## Schizosaccharomyces pombe syo2 Armadillo repeat protein involved in nucleocytoplasmic transport Syo2

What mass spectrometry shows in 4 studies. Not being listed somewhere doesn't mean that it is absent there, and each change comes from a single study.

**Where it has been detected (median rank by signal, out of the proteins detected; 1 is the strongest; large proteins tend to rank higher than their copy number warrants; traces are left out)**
• cultured cells	#1100 of 2400 (3 studies, 1100 to 1400)

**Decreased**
• Schizosaccharomyces pombe whole-cell lysates | phosphate-free medium for 8 h vs before starvation | 1.3-fold
• Schizosaccharomyces pombe whole-cell lysates | phosphate-free medium for 12 h vs before starvation | 1.4-fold